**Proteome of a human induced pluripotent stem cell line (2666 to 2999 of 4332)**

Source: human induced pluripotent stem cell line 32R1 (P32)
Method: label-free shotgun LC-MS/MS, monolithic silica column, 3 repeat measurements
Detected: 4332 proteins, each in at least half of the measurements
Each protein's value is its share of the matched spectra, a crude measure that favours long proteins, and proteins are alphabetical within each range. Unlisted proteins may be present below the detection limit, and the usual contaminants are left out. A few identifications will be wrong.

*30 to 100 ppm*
AAMP (Angio-associated migratory cell protein) [Q13685]
ACADSB (Short/branched chain specific acyl-CoA dehydrogenase, mitochondrial) [P45954]
ACAP2 (Arf-GAP with coiled-coil, ANK repeat and PH domain-containing protein 2) [Q15057]
ADPRS (ADP-ribosylhydrolase ARH3) [Q9NX46]
AGRN (Agrin) [O00468]
AIDA (Axin interactor, dorsalization-associated protein) [Q96BJ3]
AIF1L (Allograft inflammatory factor 1-like) [Q9BQI0]
ALCAM (CD166 antigen) [Q13740]
ALG1 (Chitobiosyldiphosphodolichol beta-mannosyltransferase) [Q9BT22]
ALG6 (Dolichyl pyrophosphate Man9GlcNAc2 alpha-1,3-glucosyltransferase) [Q9Y672]
ANAPC5 (Anaphase-promoting complex subunit 5) [Q9UJX4]
ANXA1 (Annexin A1) [P04083]
AP1M1 (AP-1 complex subunit mu-1) [Q9BXS5]
AP1S2 (AP-1 complex subunit sigma-2) [P56377]
APOBEC3C (DNA dC->dU-editing enzyme APOBEC-3C) [Q9NRW3]
ARAP1 (Arf-GAP with Rho-GAP domain, ANK repeat and PH domain-containing protein 1) [Q96P48]
ARHGAP17 (Rho GTPase-activating protein 17) [Q68EM7]
ARIH2 (E3 ubiquitin-protein ligase ARIH2) [O95376]
ARMC10 (Armadillo repeat-containing protein 10) [Q8N2F6]
ARPP19 (cAMP-regulated phosphoprotein 19) [P56211]
ASAH1 (Acid ceramidase) [Q13510]
ATP6V0A1 (V-type proton ATPase 116 kDa subunit a 1) [Q93050]
ATPAF1 (ATP synthase mitochondrial F1 complex assembly factor 1) [Q5TC12]
ATXN2 (Ataxin-2) [Q99700]
AURKB (Aurora kinase B) [Q96GD4]
BABAM2 (BRISC and BRCA1-A complex member 2) [Q9NXR7]
BCAT2 (Branched-chain-amino-acid aminotransferase, mitochondrial) [O15382]
BRD7 (Bromodomain-containing protein 7) [Q9NPI1]
BST2 (Bone marrow stromal antigen 2) [Q10589]
C11orf54 (Ester hydrolase C11orf54) [Q9H0W9]
C12orf57 (Protein C10) [Q99622]
CALB1 (Calbindin) [P05937]
CAMK2D (Calcium/calmodulin-dependent protein kinase type II subunit delta) [Q13557]
CCDC12 (Coiled-coil domain-containing protein 12) [Q8WUD4]
CD59 (CD59 glycoprotein) [P13987]
CDC27 (Cell division cycle protein 27 homolog) [P30260]
CDCA8 (Borealin) [Q53HL2]
CDH3 (Cadherin-3) [P22223]
CDK12 (Cyclin-dependent kinase 12) [Q9NYV4]
CDK17 (Cyclin-dependent kinase 17) [Q00537]
CDK2 (Cyclin-dependent kinase 2) [P24941]
CDKAL1 (Threonylcarbamoyladenosine tRNA methylthiotransferase) [Q5VV42]
CFDP1 (Craniofacial development protein 1) [Q9UEE9]
CHAF1A (Chromatin assembly factor 1 subunit A) [Q13111]
CHEK2 (Serine/threonine-protein kinase Chk2) [O96017]
CHMP4A (Charged multivesicular body protein 4a) [Q9BY43]
CLPB (Mitochondrial disaggregase) [Q9H078]
CLPTM1 (Putative lipid scramblase CLPTM1) [O96005]
CLPTM1L (Lipid scramblase CLPTM1L) [Q96KA5]
CMSS1 (Protein CMSS1) [Q9BQ75]
CNOT10 (CCR4-NOT transcription complex subunit 10) [Q9H9A5]
COMMD9 (COMM domain-containing protein 9) [Q9P000]
COX6C (Cytochrome c oxidase subunit 6C) [P09669]
COX7C (Cytochrome c oxidase subunit 7C, mitochondrial) [P15954]
CSRP1 (Cysteine and glycine-rich protein 1) [P21291]
CTDP1 (RNA polymerase II subunit A C-terminal domain phosphatase) [Q9Y5B0]
CTSZ (Cathepsin Z) [Q9UBR2]
CTTNBP2NL (CTTNBP2 N-terminal-like protein) [Q9P2B4]
CWC15 (Spliceosome-associated protein CWC15 homolog) [Q9P013]
DCAKD (Dephospho-CoA kinase domain-containing protein) [Q8WVC6]
DDAH1 (N(G),N(G)-dimethylarginine dimethylaminohydrolase 1) [O94760]
DERA (Deoxyribose-phosphate aldolase) [Q9Y315]
DHODH (Dihydroorotate dehydrogenase (quinone), mitochondrial) [Q02127]
DHPS (Deoxyhypusine synthase) [P49366]
DHRS11 (Dehydrogenase/reductase SDR family member 11) [Q6UWP2]
DIDO1 (Death-inducer obliterator 1) [Q9BTC0]
DLG3 (Disks large homolog 3) [Q92796]
DNAJC17 (DnaJ homolog subfamily C member 17) [Q9NVM6]
DNPH1 (5-hydroxymethyl-dUMP N-hydrolase) [O43598]
DSCC1 (Sister chromatid cohesion protein DCC1) [Q9BVC3]
DUSP3 (Dual specificity protein phosphatase 3) [P51452]
EARS2 (Nondiscriminating glutamyl-tRNA synthetase EARS2, mitochondrial) [Q5JPH6]
ECHDC1 (Ethylmalonyl-CoA decarboxylase) [Q9NTX5]
EED (Polycomb protein EED) [O75530]
EIF2B2 (Translation initiation factor eIF2B subunit beta) [P49770]
EIF2B3 (Translation initiation factor eIF2B subunit gamma) [Q9NR50]
EIF2B4 (Translation initiation factor eIF2B subunit delta) [Q9UI10]
EIF2B5 (Translation initiation factor eIF2B subunit epsilon) [Q13144]
ENPP1 (Ectonucleotide pyrophosphatase/phosphodiesterase family member 1) [P22413]
EPHX2 (Bifunctional epoxide hydrolase 2) [P34913]
EPS15 (Epidermal growth factor receptor substrate 15) [P42566]
ERBB2 (Receptor tyrosine-protein kinase erbB-2) [P04626]
FABP3 (Fatty acid-binding protein, heart) [P05413]
FAM120A (Constitutive coactivator of PPAR-gamma-like protein 1) [Q9NZB2]
FAM50A (Protein FAM50A) [Q14320]
FBXO2 (F-box only protein 2) [Q9UK22]
FIBP (Acidic fibroblast growth factor intracellular-binding protein) [O43427]
FOXRED1 (FAD-dependent oxidoreductase domain-containing protein 1) [Q96CU9]
GAK (Cyclin-G-associated kinase) [O14976]
GATM (Glycine amidinotransferase, mitochondrial) [P50440]
GBE1 (1,4-alpha-glucan-branching enzyme) [Q04446]
GHITM (Growth hormone-inducible transmembrane protein) [Q9H3K2]
GID8 (Glucose-induced degradation protein 8 homolog) [Q9NWU2]
GIT1 (ARF GTPase-activating protein GIT1) [Q9Y2X7]
GNAO1 (Guanine nucleotide-binding protein G(o) subunit alpha) [P09471]
GNG5 (Guanine nucleotide-binding protein G(I)/G(S)/G(O) subunit gamma-5) [P63218]
GOSR2 (Golgi SNAP receptor complex member 2) [O14653]
GPN1 (GPN-loop GTPase 1) [Q9HCN4]
GPN3 (GPN-loop GTPase 3) [Q9UHW5]
GPR89A (Golgi pH regulator A) [B7ZAQ6]
GPT2 (Alanine aminotransferase 2) [Q8TD30]
GRK2 (Beta-adrenergic receptor kinase 1) [P25098]
GRN (Progranulin) [P28799]
GSK3B (Glycogen synthase kinase-3 beta) [P49841]
GSTCD (Glutathione S-transferase C-terminal domain-containing protein) [Q8NEC7]
GSTM2 (Glutathione S-transferase Mu 2) [P28161]
GULP1 (PTB domain-containing engulfment adapter protein 1) [Q9UBP9]
HDDC2 (5'-deoxynucleotidase HDDC2) [Q7Z4H3]
HEATR6 (HEAT repeat-containing protein 6) [Q6AI08]
HEBP2 (Heme-binding protein 2) [Q9Y5Z4]
HIKESHI (Protein Hikeshi) [Q53FT3]
HLA-H (Putative HLA class I histocompatibility antigen, alpha chain H) [P01893]
HMG20A (High mobility group protein 20A) [Q9NP66]
HMGCL (Hydroxymethylglutaryl-CoA lyase, mitochondrial) [P35914]
HMGXB4 (HMG domain-containing protein 4) [Q9UGU5]
HOOK1 (Protein Hook homolog 1) [Q9UJC3]
HSD17B7 (3-keto-steroid reductase/17-beta-hydroxysteroid dehydrogenase 7) [P56937]
HSPA13 (Heat shock 70 kDa protein 13) [P48723]
IFITM3 (Interferon-induced transmembrane protein 3) [Q01628]
IMP3 (U3 small nucleolar ribonucleoprotein protein IMP3) [Q9NV31]
INTS1 (Integrator complex subunit 1) [Q8N201]
INTS13 (Integrator complex subunit 13) [Q9NVM9]
INTS4 (Integrator complex subunit 4) [Q96HW7]
IRGQ (Immunity-related GTPase family Q protein) [Q8WZA9]
ISOC1 (Isochorismatase domain-containing protein 1) [Q96CN7]
ITGAV (Integrin alpha-V) [P06756]
KEAP1 (Kelch-like ECH-associated protein 1) [Q14145]
KIF5C (Kinesin heavy chain isoform 5C) [O60282]
KIN (DNA/RNA-binding protein KIN17) [O60870]
KLHL4 (Kelch-like protein 4) [Q9C0H6]
KNSTRN (Small kinetochore-associated protein) [Q9Y448]
LACTB2 (Endoribonuclease LACTB2) [Q53H82]
LANCL2 (LanC-like protein 2) [Q9NS86]
LARP4 (La-related protein 4) [Q71RC2]
LDAH (Lipid droplet-associated hydrolase) [Q9H6V9]
LEMD2 (LEM domain-containing protein 2) [Q8NC56]
LEMD3 (Inner nuclear membrane protein Man1) [Q9Y2U8]
LEO1 (RNA polymerase-associated protein LEO1) [Q8WVC0]
LIN28B (Protein lin-28 homolog B) [Q6ZN17]
LIN7C (Protein lin-7 homolog C) [Q9NUP9]
LRRN1 (Leucine-rich repeat neuronal protein 1) [Q6UXK5]
LZTFL1 (Leucine zipper transcription factor-like protein 1) [Q9NQ48]
MAD1L1 (Mitotic spindle assembly checkpoint protein MAD1) [Q9Y6D9]
MAD2L2 (Mitotic spindle assembly checkpoint protein MAD2B) [Q9UI95]
MAGT1 (Dolichyl-diphosphooligosaccharide--protein glycosyltransferase subunit MAGT1) [Q9H0U3]
MAN2C1 (Alpha-mannosidase 2C1) [Q9NTJ4]
MANBA (Beta-mannosidase) [O00462]
MAVS (Mitochondrial antiviral-signaling protein) [Q7Z434]
MED14 (Mediator of RNA polymerase II transcription subunit 14) [O60244]
MED15 (Mediator of RNA polymerase II transcription subunit 15) [Q96RN5]
MED23 (Mediator of RNA polymerase II transcription subunit 23) [Q9ULK4]
MED24 (Mediator of RNA polymerase II transcription subunit 24) [O75448]
MEPCE (7SK snRNA methylphosphate capping enzyme) [Q7L2J0]
METTL13 (eEF1A lysine and N-terminal methyltransferase) [Q8N6R0]
MFN1 (Mitofusin-1) [Q8IWA4]
MPHOSPH8 (M-phase phosphoprotein 8) [Q99549]
MPRIP (Myosin phosphatase Rho-interacting protein) [Q6WCQ1]
MRPL13 (Large ribosomal subunit protein uL13m) [Q9BYD1]
MRPL23 (Large ribosomal subunit protein uL23m) [Q16540]
MRPL38 (Large ribosomal subunit protein mL38) [Q96DV4]
MRPL47 (Large ribosomal subunit protein uL29m) [Q9HD33]
MRPL49 (Large ribosomal subunit protein mL49) [Q13405]
MRPL50 (Large ribosomal subunit protein mL50) [Q8N5N7]
MRPL58 (Large ribosomal subunit protein mL62) [Q14197]
MRPL9 (Large ribosomal subunit protein bL9m) [Q9BYD2]
MRPS18B (Small ribosomal subunit protein mS40) [Q9Y676]
MRPS18C (Small ribosomal subunit protein bS18m) [Q9Y3D5]
MRPS2 (Small ribosomal subunit protein uS2m) [Q9Y399]
MRPS30 (Large ribosomal subunit protein mL65) [Q9NP92]
MRPS5 (Small ribosomal subunit protein uS5m) [P82675]
MSMO1 (Methylsterol monooxygenase 1) [Q15800]
MTCH1 (Mitochondrial carrier homolog 1) [Q9NZJ7]
MTMR14 (Phosphatidylinositol-3,5-bisphosphate 3-phosphatase MTMR14) [Q8NCE2]
MYL6B (Myosin light chain 6B) [P14649]
MYO5A (Unconventional myosin-Va) [Q9Y4I1]
NAPRT (Nicotinate phosphoribosyltransferase) [Q6XQN6]
NBAS (NBAS subunit of NRZ tethering complex) [A2RRP1]
NBN (Nibrin) [O60934]
NCAPG2 (Condensin-2 complex subunit G2) [Q86XI2]
NDRG3 (Protein NDRG3) [Q9UGV2]
NDUFA12 (NADH dehydrogenase [ubiquinone] 1 alpha subcomplex subunit 12) [Q9UI09]
NDUFA7 (NADH dehydrogenase [ubiquinone] 1 alpha subcomplex subunit 7) [O95182]
NDUFB5 (NADH dehydrogenase [ubiquinone] 1 beta subcomplex subunit 5, mitochondrial) [O43674]
NDUFS7 (NADH dehydrogenase [ubiquinone] iron-sulfur protein 7, mitochondrial) [O75251]
NDUFS8 (NADH dehydrogenase [ubiquinone] iron-sulfur protein 8, mitochondrial) [O00217]
NDUFV2 (NADH dehydrogenase [ubiquinone] flavoprotein 2, mitochondrial) [P19404]
NELFA (Negative elongation factor A) [Q9H3P2]
NEMF (Ribosome quality control complex subunit NEMF) [O60524]
NEPRO (Nucleolus and neural progenitor protein) [Q6NW34]
NFXL1 (NF-X1-type zinc finger protein NFXL1) [Q6ZNB6]
NFYB (Nuclear transcription factor Y subunit beta) [P25208]
NOP53 (Ribosome biogenesis protein NOP53) [Q9NZM5]
NUDCD2 (NudC domain-containing protein 2) [Q8WVJ2]
NUDT1 (Oxidized purine nucleoside triphosphate hydrolase) [P36639]
NUDT2 (Bis(5'-nucleosyl)-tetraphosphatase [asymmetrical]) [P50583]
NUP35 (Nucleoporin NUP35) [Q8NFH5]
OCLN (Occludin) [Q16625]
OSBPL10 (Oxysterol-binding protein-related protein 10) [Q9BXB5]
OTUD4 (OTU domain-containing protein 4) [Q01804]
PAIP2 (Polyadenylate-binding protein-interacting protein 2) [Q9BPZ3]
PALD1 (Paladin) [Q9ULE6]
PAM16 (Mitochondrial import inner membrane translocase subunit TIM16) [Q9Y3D7]
PBXIP1 (Pre-B-cell leukemia transcription factor-interacting protein 1) [Q96AQ6]
PCYT1B (Choline-phosphate cytidylyltransferase B) [Q9Y5K3]
PDHX (Pyruvate dehydrogenase protein X component, mitochondrial) [O00330]
PDK1 ([Pyruvate dehydrogenase (acetyl-transferring)] kinase isozyme 1, mitochondrial) [Q15118]
PDLIM7 (PDZ and LIM domain protein 7) [Q9NR12]
PFDN1 (Prefoldin subunit 1) [O60925]
PFDN4 (Prefoldin subunit 4) [Q9NQP4]
PHF14 (PHD finger protein 14) [O94880]
PI4KA (Phosphatidylinositol 4-kinase alpha) [P42356]
PIP4K2A (Phosphatidylinositol 5-phosphate 4-kinase type-2 alpha) [P48426]
PLIN2 (Perilipin-2) [Q99541]
PLPBP (Pyridoxal phosphate homeostasis protein) [O94903]
PLPP1 (Phospholipid phosphatase 1) [O14494]
PLS1 (Plastin-1) [Q14651]
POFUT1 (GDP-fucose protein O-fucosyltransferase 1) [Q9H488]
POLB (DNA polymerase beta) [P06746]
POLD3 (DNA polymerase delta subunit 3) [Q15054]
POLE (DNA polymerase epsilon catalytic subunit A) [Q07864]
POLE3 (DNA polymerase epsilon subunit 3) [Q9NRF9]
POLR1B (DNA-directed RNA polymerase I subunit RPA2) [Q9H9Y6]
POLR2I (DNA-directed RNA polymerase II subunit RPB9) [P36954]
POLR2L (DNA-directed RNA polymerases I, II, and III subunit RPABC5) [P62875]
POLR3E (DNA-directed RNA polymerase III subunit RPC5) [Q9NVU0]
PPHLN1 (Periphilin-1) [Q8NEY8]
PPOX (Protoporphyrinogen oxidase) [P50336]
PPP1R10 (Serine/threonine-protein phosphatase 1 regulatory subunit 10) [Q96QC0]
PRAF2 (PRA1 family protein 2) [O60831]
PRODH (Proline dehydrogenase 1, mitochondrial) [O43272]
PRPF39 (Pre-mRNA-processing factor 39) [Q86UA1]
PRTFDC1 (Phosphoribosyltransferase domain-containing protein 1) [Q9NRG1]
PSMD9 (26S proteasome non-ATPase regulatory subunit 9) [O00233]
PTGR2 (Prostaglandin reductase 2) [Q8N8N7]
PTPN6 (Tyrosine-protein phosphatase non-receptor type 6) [P29350]
PTPRZ1 (Receptor-type tyrosine-protein phosphatase zeta) [P23471]
PTRHD1 (Putative peptidyl-tRNA hydrolase PTRHD1) [Q6GMV3]
PXDN (Peroxidasin homolog) [Q92626]
QPCTL (Glutaminyl-peptide cyclotransferase-like protein) [Q9NXS2]
QSOX2 (Sulfhydryl oxidase 2) [Q6ZRP7]
RAB1B (Ras-related protein Rab-1B) [Q9H0U4]
RAB4A (Ras-related protein Rab-4A) [P20338]
RAB5B (Ras-related protein Rab-5B) [P61020]
RABGAP1 (Rab GTPase-activating protein 1) [Q9Y3P9]
RBBP5 (Retinoblastoma-binding protein 5) [Q15291]
RBM5 (RNA-binding protein 5) [P52756]
RBM7 (RNA-binding protein 7) [Q9Y580]
REPS1 (RalBP1-associated Eps domain-containing protein 1) [Q96D71]
RHOC (Rho-related GTP-binding protein RhoC) [P08134]
RHOG (Rho-related GTP-binding protein RhoG) [P84095]
RIC8A (Chaperone Ric-8A) [Q9NPQ8]
RPE (Ribulose-phosphate 3-epimerase) [Q96AT9]
RPL22L1 (Ribosomal protein eL22-like) [Q6P5R6]
RPP14 (Ribonuclease P protein subunit p14) [O95059]
RRAGC (Ras-related GTP-binding protein C) [Q9HB90]
RUFY1 (RUN and FYVE domain-containing protein 1) [Q96T51]
SAP30BP (SAP30-binding protein) [Q9UHR5]
SAR1B (Small COPII coat GTPase SAR1B) [Q9Y6B6]
SCAF4 (SR-related and CTD-associated factor 4) [O95104]
SCAMP1 (Secretory carrier-associated membrane protein 1) [O15126]
SCAMP2 (Secretory carrier-associated membrane protein 2) [O15127]
SCOC (Short coiled-coil protein) [Q9UIL1]
SCRN2 (Secernin-2) [Q96FV2]
SDR39U1 (Epimerase family protein SDR39U1) [Q9NRG7]
SEC61B (Protein transport protein Sec61 subunit beta) [P60468]
SEC62 (Translocation protein SEC62) [Q99442]
SEPTIN6 (Septin-6) [Q14141]
SERPINF1 (Pigment epithelium-derived factor) [P36955]
SFRP2 (Secreted frizzled-related protein 2) [Q96HF1]
SH3BP4 (SH3 domain-binding protein 4) [Q9P0V3]
SHROOM2 (Protein Shroom2) [Q13796]
SHTN1 (Shootin-1) [A0MZ66]
SINHCAF (SIN3-HDAC complex-associated factor) [Q9NP50]
SLC25A22 (Mitochondrial glutamate carrier 1) [Q9H936]
SLC27A3 (Long-chain fatty acid transport protein 3) [Q5K4L6]
SLC39A7 (Zinc transporter SLC39A7) [Q92504]
SLC44A2 (Choline transporter-like protein 2) [Q8IWA5]
SLC4A1AP (Kanadaptin) [Q9BWU0]
SLC7A3 (Cationic amino acid transporter 3) [Q8WY07]
SLX9 (Ribosome biogenesis protein SLX9 homolog) [Q9NSI2]
SMAD2 (Mothers against decapentaplegic homolog 2) [Q15796]
SMC5 (Structural maintenance of chromosomes protein 5) [Q8IY18]
SNCG (Gamma-synuclein) [O76070]
SPINDOC (Spindlin interactor and repressor of chromatin-binding protein) [Q9BUA3]
SRP19 (Signal recognition particle 19 kDa protein) [P09132]
SSBP2 (Single-stranded DNA-binding protein 2) [P81877]
STX6 (Syntaxin-6) [O43752]
SURF6 (Surfeit locus protein 6) [O75683]
SYNJ2BP (Synaptojanin-2-binding protein) [P57105]
TAB1 (TGF-beta-activated kinase 1 and MAP3K7-binding protein 1) [Q15750]
TARBP2 (RISC-loading complex subunit TARBP2) [Q15633]
TATDN1 (Deoxyribonuclease TATDN1) [Q6P1N9]
TBC1D13 (TBC1 domain family member 13) [Q9NVG8]
TCEAL5 (Transcription elongation factor A protein-like 5) [Q5H9L2]
TERF1 (Telomeric repeat-binding factor 1) [P54274]
TIGAR (Fructose-2,6-bisphosphatase TIGAR) [Q9NQ88]
TIMM23 (Mitochondrial import inner membrane translocase subunit Tim23) [O14925]
TMEM126A (Transmembrane protein 126A) [Q9H061]
TMEM205 (Transmembrane protein 205) [Q6UW68]
TOMM6 (Mitochondrial import receptor subunit TOM6 homolog) [Q96B49]
TOMM7 (Mitochondrial import receptor subunit TOM7 homolog) [Q9P0U1]
TOR1AIP1 (Torsin-1A-interacting protein 1) [Q5JTV8]
TP53I11 (Tumor protein p53-inducible protein 11) [O14683]
TPRKB (EKC/KEOPS complex subunit TPRKB) [Q9Y3C4]
TRAPPC1 (Trafficking protein particle complex subunit 1) [Q9Y5R8]
TRAPPC11 (Trafficking protein particle complex subunit 11) [Q7Z392]
TRAPPC5 (Trafficking protein particle complex subunit 5) [Q8IUR0]
TRIOBP (TRIO and F-actin-binding protein) [Q9H2D6]
TRIR (Telomerase RNA component interacting RNase) [Q9BQ61]
TRMT6 (tRNA (adenine(58)-N(1))-methyltransferase non-catalytic subunit TRM6) [Q9UJA5]
TSTD1 (Thiosulfate:glutathione sulfurtransferase) [Q8NFU3]
TUBGCP2 (Gamma-tubulin complex component 2) [Q9BSJ2]
UACA (Uveal autoantigen with coiled-coil domains and ankyrin repeats) [Q9BZF9]
UBE2D1 (Ubiquitin-conjugating enzyme E2 D1) [P51668]
UBE2S (Ubiquitin-conjugating enzyme E2 S) [Q16763]
UBE4A (Ubiquitin conjugation factor E4 A) [Q14139]
UBL7 (Ubiquitin-like protein 7) [Q96S82]
UBQLN2 (Ubiquilin-2) [Q9UHD9]
UBR7 (Putative E3 ubiquitin-protein ligase UBR7) [Q8N806]
UCK2 (Uridine-cytidine kinase 2) [Q9BZX2]
UFSP2 (Ufm1-specific protease 2) [Q9NUQ7]
UNC119B (Protein unc-119 homolog B) [A6NIH7]
UQCRH (Cytochrome b-c1 complex subunit 6, mitochondrial) [P07919]
UQCRQ (Cytochrome b-c1 complex subunit 8) [O14949]
USP13 (Ubiquitin carboxyl-terminal hydrolase 13) [Q92995]
USP19 (Ubiquitin carboxyl-terminal hydrolase 19) [O94966]
UTP11 (Probable U3 small nucleolar RNA-associated protein 11) [Q9Y3A2]
VPS16 (Vacuolar protein sorting-associated protein 16 homolog) [Q9H269]
WASF2 (Actin-binding protein WASF2) [Q9Y6W5]
WDR26 (WD repeat-containing protein 26) [Q9H7D7]
WDR33 (pre-mRNA 3' end processing protein WDR33) [Q9C0J8]
WDR45B (WD repeat domain phosphoinositide-interacting protein 3) [Q5MNZ6]
XRCC4 (DNA repair protein XRCC4) [Q13426]
YY1 (Transcriptional repressor protein YY1) [P25490]